**Xenopus laevis rps24, Small ribosomal subunit protein eS24 [P02377]**

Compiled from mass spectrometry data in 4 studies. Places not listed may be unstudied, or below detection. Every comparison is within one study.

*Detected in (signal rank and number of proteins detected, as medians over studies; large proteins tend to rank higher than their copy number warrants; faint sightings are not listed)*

* animal cap blastomeres — rank 89 of 740 (1 study)
* oocytes — rank 280 of 5100 (1 study)

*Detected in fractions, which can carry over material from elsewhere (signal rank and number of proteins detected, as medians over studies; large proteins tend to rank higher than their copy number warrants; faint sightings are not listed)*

* egg extract, sucrose gradient fraction — rank 220 of 2000 (1 study)

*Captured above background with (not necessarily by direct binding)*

* Nrp1 pull-down vs IgG control pull-down, in anti-IgG, anti-DCC and anti-Nrp1 immunoprecipitates from brains of Xenopus laevis embryos: quantified only in Nrp1 IP (n=2)